Title: Lactoylglutathione lyase (gloA) in Pseudomonas aeruginosa

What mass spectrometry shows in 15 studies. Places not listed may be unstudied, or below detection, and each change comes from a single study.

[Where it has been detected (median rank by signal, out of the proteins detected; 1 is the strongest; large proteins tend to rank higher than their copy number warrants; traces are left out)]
• cultured cells (Pseudomonas aeruginosa with Pseudomonas phage phiKZ): rank 990 of 3000 (2 studies, 650 to 1300)
• cultured cells: rank 1000 of 2800 (12 studies, middle half 730 to 1200)
• cultured cells (Pseudomonas aeruginosa with Pseudomonas phage WCHPA-P1): rank 1600 of 3400 (1 study)
• intracellular in epithelial cells (Pseudomonas aeruginosa with Homo sapiens): rank 2500 of 4200 (1 study)

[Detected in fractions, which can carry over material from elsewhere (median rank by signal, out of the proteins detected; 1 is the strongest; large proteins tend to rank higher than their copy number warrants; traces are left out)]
• cultured cells, soluble fraction: rank 480 of 2200 (1 study)

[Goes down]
• Pseudomonas aeruginosa cultured in LB medium to early stationary phase; oxaborole-resistant mutant 5 vs wild type: 1.6× (n=4)
• Pseudomonas aeruginosa cultured in LB medium to early stationary phase; oxaborole-resistant mutant 10 vs wild type: 2.1× (n=4)
• Pseudomonas aeruginosa cultured in LB medium to early stationary phase; oxaborole-resistant mutant 11 vs wild type: 2.2× (n=4)